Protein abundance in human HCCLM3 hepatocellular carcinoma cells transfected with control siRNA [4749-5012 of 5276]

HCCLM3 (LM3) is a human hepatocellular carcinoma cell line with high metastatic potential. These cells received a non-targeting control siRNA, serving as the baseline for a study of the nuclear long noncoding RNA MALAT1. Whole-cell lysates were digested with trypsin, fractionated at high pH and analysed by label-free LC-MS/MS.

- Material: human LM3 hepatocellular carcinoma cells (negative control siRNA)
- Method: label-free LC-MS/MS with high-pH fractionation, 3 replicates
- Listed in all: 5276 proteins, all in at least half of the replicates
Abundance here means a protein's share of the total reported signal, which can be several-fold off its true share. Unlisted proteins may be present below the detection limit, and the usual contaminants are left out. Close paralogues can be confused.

gene	name	abundance (ppm)	detected in
HFE	Hereditary hemochromatosis protein	3.1	3/3
UBLCP1	Ubiquitin-like domain-containing CTD phosphatase 1	3.1	2/3
CLGN	Calmegin	3.1	3/3
PTPN6	Tyrosine-protein phosphatase non-receptor type 6	3.1	3/3
AURKB	Aurora kinase B	3.1	2/3
XRCC4	DNA repair protein XRCC4	3.1	3/3
ARMC8	Armadillo repeat-containing protein 8	3	2/3
SLC25A36	Solute carrier family 25 member 36	3	3/3
CAVIN3	Caveolae-associated protein 3	3	3/3
LTBR	Tumor necrosis factor receptor superfamily member 3	3	3/3
INPP1	Inositol polyphosphate 1-phosphatase	3	3/3
COX11	Cytochrome c oxidase assembly protein COX11, mitochondrial	3	3/3
WDFY3	WD repeat and FYVE domain-containing protein 3	3	2/3
NFATC3	Nuclear factor of activated T-cells, cytoplasmic 3	3	3/3
GPD1L	Glycerol-3-phosphate dehydrogenase 1-like protein	3	3/3
ARHGAP29	Rho GTPase-activating protein 29	3	3/3
MYO10	Unconventional myosin-X	3	2/3
BUD13	BUD13 homolog	3	3/3
ZBTB1	Zinc finger and BTB domain-containing protein 1	3	3/3
RETREG3	Reticulophagy regulator 3	3	2/3
CLIP2	CAP-Gly domain-containing linker protein 2	3	3/3
ERG28	Ergosterol biosynthetic protein 28 homolog	3	2/3
ZNF658/ZNF658B	Zinc finger protein 658	3	3/3
CDCA2	Cell division cycle-associated protein 2	3	3/3
MTERF3	Transcription termination factor 3, mitochondrial	3	3/3
SLC30A9	Proton-coupled zinc antiporter SLC30A9, mitochondrial	3	3/3
HAUS7	HAUS augmin-like complex subunit 7	3	2/3
LRP8	Low-density lipoprotein receptor-related protein 8	2.9	3/3
WEE1	Wee1-like protein kinase	2.9	2/3
WDR62	WD repeat-containing protein 62	2.9	3/3
RBM45	RNA-binding protein 45	2.9	2/3
TMEM135	Transmembrane protein 135	2.9	3/3
RMC1	Regulator of MON1-CCZ1 complex	2.9	2/3
PLXNA1	Plexin-A1	2.9	2/3
DMXL1	DmX-like protein 1	2.9	3/3
CDKN2C	Cyclin-dependent kinase 4 inhibitor C	2.9	3/3
BNIP3L	BCL2/adenovirus E1B 19 kDa protein-interacting protein 3-like	2.9	3/3
RBMXL1	RNA binding motif protein, X-linked-like-1	2.9	2/3
KIFC3	Kinesin-like protein KIFC3	2.9	3/3
C19orf47	Uncharacterized protein C19orf47	2.9	3/3
SORCS2	VPS10 domain-containing receptor SorCS2	2.9	3/3
VPS39	Vam6/Vps39-like protein	2.9	2/3
PPP3CB	Serine/threonine-protein phosphatase 2B catalytic subunit beta isoform	2.9	3/3
MED28	Mediator of RNA polymerase II transcription subunit 28	2.9	2/3
DIPK2A	Divergent protein kinase domain 2A	2.8	3/3
HMBOX1	Homeobox-containing protein 1	2.8	2/3
RBMS2	RNA-binding motif, single-stranded-interacting protein 2	2.8	2/3
PLEKHG3	Pleckstrin homology domain-containing family G member 3	2.8	2/3
RIPK2	Receptor-interacting serine/threonine-protein kinase 2	2.8	3/3
MUS81	Structure-specific endonuclease subunit MUS81	2.8	3/3
AJUBA	LIM domain-containing protein ajuba	2.8	2/3
ZBTB17	Zinc finger and BTB domain-containing protein 17	2.8	3/3
TAF8	Transcription initiation factor TFIID subunit 8	2.8	3/3
TRMT10A	tRNA methyltransferase 10 homolog A	2.8	3/3
ASAP1	Arf-GAP with SH3 domain, ANK repeat and PH domain-containing protein 1	2.8	3/3
TACSTD2	Tumor-associated calcium signal transducer 2	2.8	2/3
MYL6B	Myosin light chain 6B	2.8	3/3
MTCL1	Microtubule cross-linking factor 1	2.8	3/3
RNF169	E3 ubiquitin-protein ligase RNF169	2.8	2/3
PWWP2A	PWWP domain-containing protein 2A	2.8	3/3
PPP1R12C	Protein phosphatase 1 regulatory subunit 12C	2.8	3/3
RUNX3	Runt-related transcription factor 3	2.8	2/3
STAG1	Cohesin subunit SA-1	2.8	2/3
YIPF6	Protein YIPF6	2.8	3/3
SBF1	Myotubularin-related protein 5	2.8	3/3
UBE2E3	Ubiquitin-conjugating enzyme E2 E3	2.8	2/3
KNTC1	Kinetochore-associated protein 1	2.8	3/3
RAB23	Ras-related protein Rab-23	2.8	2/3
SERPINB8	Serpin B8	2.8	3/3
ZSCAN26	Zinc finger and SCAN domain-containing protein 26	2.7	3/3
RLF	Zinc finger protein Rlf	2.7	3/3
TMEM97	Sigma intracellular receptor 2	2.7	2/3
CDC45	Cell division control protein 45 homolog	2.7	2/3
CDCA3	Cell division cycle-associated protein 3	2.7	3/3
LIN9	Protein lin-9 homolog	2.7	3/3
MED19	Mediator of RNA polymerase II transcription subunit 19	2.7	3/3
ZSCAN12	Zinc finger and SCAN domain-containing protein 12	2.7	3/3
AMACR	Alpha-methylacyl-CoA racemase	2.7	3/3
TENT4B	Terminal nucleotidyltransferase 4B	2.7	3/3
EPB41	Protein 4.1	2.7	2/3
OARD1	ADP-ribose glycohydrolase OARD1	2.7	3/3
LMBRD2	G-protein coupled receptor-associated protein LMBRD2	2.7	3/3
CHURC1	Protein Churchill	2.7	2/3
INA	Alpha-internexin	2.7	3/3
BOD1	Biorientation of chromosomes in cell division protein 1	2.7	3/3
PDXP	Chronophin	2.7	2/3
ZBED1	E3 SUMO-protein ligase ZBED1	2.7	2/3
INO80E	INO80 complex subunit E	2.7	3/3
GPT2	Alanine aminotransferase 2	2.6	2/3
USP33	Ubiquitin carboxyl-terminal hydrolase 33	2.6	3/3
AMOTL2	Angiomotin-like protein 2	2.6	3/3
TARBP2	RISC-loading complex subunit TARBP2	2.6	2/3
CCDC59	Thyroid transcription factor 1-associated protein 26	2.6	2/3
TBC1D17	TBC1 domain family member 17	2.6	3/3
ENDOD1	Endonuclease domain-containing 1 protein	2.6	3/3
AGTPBP1	Cytosolic carboxypeptidase 1	2.6	3/3
CNOT4	CCR4-NOT transcription complex subunit 4	2.6	3/3
ZNF609	Zinc finger protein 609	2.6	3/3
PLXND1	Plexin-D1	2.6	2/3
IFNGR1	Interferon gamma receptor 1	2.6	2/3
SKA3	Spindle and kinetochore-associated protein 3	2.6	3/3
RPS6KB2	Ribosomal protein S6 kinase beta-2	2.6	2/3
ZKSCAN1	Zinc finger protein with KRAB and SCAN domains 1	2.6	3/3
CEP170B	Centrosomal protein of 170 kDa protein B	2.6	3/3
TANC2	Protein TANC2	2.6	2/3
ACTR6	Actin-related protein 6	2.6	2/3
USP20	Ubiquitin carboxyl-terminal hydrolase 20	2.6	2/3
ACTR5	Actin-related protein 5	2.6	3/3
ZBTB21	Zinc finger and BTB domain-containing protein 21	2.6	3/3
CEP55	Centrosomal protein of 55 kDa	2.6	3/3
RBSN	Rabenosyn-5	2.6	3/3
BCAS3	BCAS3 microtubule associated cell migration factor	2.6	3/3
CHMP6	Charged multivesicular body protein 6	2.6	3/3
MFN1	Mitofusin-1	2.6	3/3
ZFAND6	AN1-type zinc finger protein 6	2.5	2/3
PTER	N-acetyltaurine hydrolase	2.5	3/3
GCAT	2-amino-3-ketobutyrate coenzyme A ligase, mitochondrial	2.5	3/3
HOOK1	Protein Hook homolog 1	2.5	3/3
ZC3H7B	Zinc finger CCCH domain-containing protein 7B	2.5	3/3
KIAA1191	Putative monooxygenase p33MONOX	2.5	3/3
HELZ	Probable helicase with zinc finger domain	2.5	3/3
FSAF1	40S small subunit processome assembly factor 1	2.5	3/3
EPHX4	Epoxide hydrolase 4	2.5	3/3
EXOC6	Exocyst complex component 6	2.5	3/3
CCNY	Cyclin-Y	2.5	3/3
ZNF773/ZNF547/ZNF134/…	Zinc finger protein 773	2.5	3/3
SLC9A6	Sodium/hydrogen exchanger 6	2.5	3/3
GSE1	Genetic suppressor element 1	2.5	3/3
ABL2	Tyrosine-protein kinase ABL2	2.5	2/3
PODXL2	Podocalyxin-like protein 2	2.5	3/3
ZSWIM8	Zinc finger SWIM domain-containing protein 8	2.5	3/3
ETV3	ETS translocation variant 3	2.5	3/3
CSNK1G3	Casein kinase I isoform gamma-3	2.4	3/3
PTTG2/PTTG1	Securin-2	2.4	3/3
DCTD	Deoxycytidylate deaminase	2.4	2/3
FAM76B	Protein FAM76B	2.4	2/3
RNF182	E3 ubiquitin-protein ligase RNF182	2.4	3/3
GLCCI1	Glucocorticoid-induced transcript 1 protein	2.4	3/3
ARV1	Protein ARV1	2.4	2/3
ZNF668	Zinc finger protein 668	2.4	3/3
MKRN1	E3 ubiquitin-protein ligase makorin-1	2.4	3/3
CRBN	Protein cereblon	2.4	3/3
GTPBP6	Putative GTP-binding protein 6	2.4	2/3
PRKAA2	5'-AMP-activated protein kinase catalytic subunit alpha-2	2.4	2/3
GLCE	D-glucuronyl C5-epimerase	2.4	3/3
DLGAP5	Disks large-associated protein 5	2.4	2/3
ZFAND5	AN1-type zinc finger protein 5	2.4	3/3
KLF13	Krueppel-like factor 13	2.3	2/3
FAM177A1	Protein FAM177A1	2.3	3/3
ELL	RNA polymerase II elongation factor ELL	2.3	3/3
TMEM120A	Transmembrane protein 120A	2.3	2/3
MTF2	Metal-response element-binding transcription factor 2	2.3	3/3
MMS22L	Protein MMS22-like	2.3	3/3
ZCCHC17	Zinc finger CCHC domain-containing protein 17	2.3	3/3
ZNF460	Zinc finger protein 460	2.3	3/3
ZNF740	Zinc finger protein 740	2.3	2/3
MECR	Enoyl-[acyl-carrier-protein] reductase, mitochondrial	2.3	3/3
TMEM9B	Transmembrane protein 9B	2.3	2/3
MCRS1	Microspherule protein 1	2.3	3/3
COQ8A	Atypical kinase COQ8A, mitochondrial	2.3	3/3
SNX15	Sorting nexin-15	2.3	2/3
CD320	CD320 antigen	2.2	2/3
PALM	Paralemmin-1	2.2	3/3
CHD6	Chromodomain-helicase-DNA-binding protein 6	2.2	2/3
SINHCAF	SIN3-HDAC complex-associated factor	2.2	2/3
TTL	Tubulin--tyrosine ligase	2.2	2/3
INPP5B	Type II inositol 1,4,5-trisphosphate 5-phosphatase	2.2	3/3
TSPYL1	Testis-specific Y-encoded-like protein 1	2.2	3/3
MIS12	Protein MIS12 homolog	2.2	2/3
TRIM44	Tripartite motif-containing protein 44	2.2	3/3
BICD2	Protein bicaudal D homolog 2	2.2	3/3
EPHB4/EPHB3	Ephrin type-B receptor 4	2.2	3/3
TRPS1	Zinc finger transcription factor Trps1	2.2	3/3
PKP4	Plakophilin-4	2.2	3/3
VGLL4	Transcription cofactor vestigial-like protein 4	2.2	3/3
SNAP25	Synaptosomal-associated protein 25	2.2	3/3
DNAJC14	DnaJ homolog subfamily C member 14	2.2	3/3
CBX4	E3 SUMO-protein ligase CBX4	2.2	3/3
IFI44	Interferon-induced protein 44	2.2	3/3
AFAP1	Actin filament-associated protein 1	2.2	3/3
EAF1	ELL-associated factor 1	2.2	3/3
MICALL2	MICAL-like protein 2	2.2	3/3
CCN5	CCN family member 5	2.2	2/3
CARNMT1	Carnosine N-methyltransferase	2.2	2/3
AP1S2	AP-1 complex subunit sigma-2	2.2	3/3
C2orf69	Mitochondrial protein C2orf69	2.2	2/3
DUSP11	RNA/RNP complex-1-interacting phosphatase	2.1	3/3
DISP1	Protein dispatched homolog 1	2.1	3/3
LETMD1	LETM1 domain-containing protein 1	2.1	2/3
MTX3	Metaxin-3	2.1	3/3
METTL17	Ribosome assembly protein METTL17, mitochondrial	2.1	3/3
SIK3	Serine/threonine-protein kinase SIK3	2.1	2/3
CACUL1	CDK2-associated and cullin domain-containing protein 1	2.1	2/3
C1orf52	UPF0690 protein C1orf52	2.1	3/3
RFWD3	E3 ubiquitin-protein ligase RFWD3	2.1	3/3
TCAF1	TRPM8 channel-associated factor 1	2.1	2/3
PLCG2	1-phosphatidylinositol 4,5-bisphosphate phosphodiesterase gamma-2	2.1	2/3
ID1	DNA-binding protein inhibitor ID-1	2.1	3/3
CHKA	Choline kinase alpha	2.1	3/3
ARHGAP12	Rho GTPase-activating protein 12	2.1	2/3
ELMOD2	ELMO domain-containing protein 2	2.1	3/3
SNX18	Sorting nexin-18	2.1	3/3
TOR2A	Prosalusin	2.1	3/3
MGRN1	E3 ubiquitin-protein ligase MGRN1	2.1	3/3
MTMR3	Phosphatidylinositol-3,5-bisphosphate 3-phosphatase MTMR3	2.1	2/3
CRTC1	CREB-regulated transcription coactivator 1	2	2/3
AVEN	Cell death regulator Aven	2	3/3
TRIM32	E3 ubiquitin-protein ligase TRIM32	2	2/3
IFIH1	Interferon-induced helicase C domain-containing protein 1	2	3/3
WASHC2C	WASH complex subunit 2C	2	3/3
PLGRKT	Plasminogen receptor (KT)	2	3/3
RECQL4	ATP-dependent DNA helicase Q4	2	2/3
R3HDM1	R3H domain-containing protein 1	2	3/3
KCTD10	BTB/POZ domain-containing adapter for CUL3-mediated RhoA degradation protein 3	2	3/3
ACADS	Short-chain specific acyl-CoA dehydrogenase, mitochondrial	2	2/3
CLN3	Battenin	2	3/3
RAB6B	Ras-related protein Rab-6B	2	2/3
ATG2B	Autophagy-related protein 2 homolog B	2	3/3
RELL1	RELT-like protein 1	2	3/3
GATB	Glutamyl-tRNA(Gln) amidotransferase subunit B, mitochondrial	2	3/3
NSD1	Histone-lysine N-methyltransferase, H3 lysine-36 specific	2	2/3
INTS11	Integrator complex subunit 11	2	3/3
ZNF503	Zinc finger protein 503	2	3/3
SMOX	Spermine oxidase	2	3/3
MXRA7	Matrix-remodeling-associated protein 7	2	3/3
ZNF217	Zinc finger protein 217	1.9	3/3
MCUB	Calcium uniporter regulatory subunit MCUb, mitochondrial	1.9	3/3
ALKBH2	DNA oxidative demethylase ALKBH2	1.9	3/3
SKA1	SKA complex subunit 1	1.9	3/3
DHRS7B	Dehydrogenase/reductase SDR family member 7B	1.9	2/3
FBXO38	F-box only protein 38	1.9	2/3
KRAS	GTPase KRas	1.9	2/3
TBC1D7	TBC1 domain family member 7	1.9	3/3
SLX4	Structure-specific endonuclease subunit SLX4	1.9	3/3
BLOC1S5	Biogenesis of lysosome-related organelles complex 1 subunit 5	1.9	3/3
FGFR1OP2	FGFR1 oncogene partner 2	1.9	2/3
TMEM9	Proton-transporting V-type ATPase complex assembly regulator TMEM9	1.9	2/3
RCHY1	RING finger and CHY zinc finger domain-containing protein 1	1.9	3/3
TIMP3	Metalloproteinase inhibitor 3	1.9	2/3
CLSPN	Claspin	1.9	3/3
PSEN1	Presenilin-1	1.9	2/3
GTF2H3	General transcription factor IIH subunit 3	1.9	2/3
ZBTB8OS	Protein archease	1.9	3/3
CLMP	CXADR-like membrane protein	1.9	3/3
ORAI1	Calcium release-activated calcium channel protein 1	1.9	2/3
SARG	Specifically androgen-regulated gene protein	1.9	2/3
ZEB1	Zinc finger E-box-binding homeobox 1	1.9	3/3
SLC6A15	Sodium-dependent neutral amino acid transporter B(0)AT2	1.9	3/3
SFXN4	Sideroflexin-4	1.8	3/3
EIF4ENIF1	Eukaryotic translation initiation factor 4E transporter	1.8	3/3
GATC	Glutamyl-tRNA(Gln) amidotransferase subunit C, mitochondrial	1.8	3/3
CBR4	3-oxoacyl-[acyl-carrier-protein] reductase	1.8	2/3
MMP24OS	Protein MMP24OS	1.8	2/3
NOL12	Nucleolar protein 12	1.8	2/3
CT83	Kita-kyushu lung cancer antigen 1	1.8	2/3
ABCA3	Phospholipid-transporting ATPase ABCA3	1.8	3/3
RNASEL	2-5A-dependent ribonuclease	1.8	3/3
PIAS1	E3 SUMO-protein ligase PIAS1	1.8	2/3
ABI2	Abl interactor 2	1.8	2/3
SRSF8	Serine/arginine-rich splicing factor 8	1.8	2/3
SMTN	Smoothelin	1.8	3/3
RASSF8	Ras association domain-containing protein 8	1.8	3/3
GPR108	Protein GPR108	1.8	3/3
SPRYD3	SPRY domain-containing protein 3	1.8	3/3